Rhizobium favelukesii Electron transfer flavoprotein subunit beta (etfB) [W6RDW2]

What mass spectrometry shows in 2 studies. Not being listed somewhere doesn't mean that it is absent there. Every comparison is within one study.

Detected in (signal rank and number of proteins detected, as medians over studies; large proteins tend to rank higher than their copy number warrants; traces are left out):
• cultured cells  no. 48 of 3300 (1 study)

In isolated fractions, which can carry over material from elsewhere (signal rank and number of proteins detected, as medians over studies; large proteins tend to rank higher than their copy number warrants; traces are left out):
• cultured cells, cytosol  no. 87 of 1800 (1 study)
• cultured cells, culture medium  no. 240 of 1000 (1 study)
• cultured cells, membranes  no. 510 of 2800 (1 study)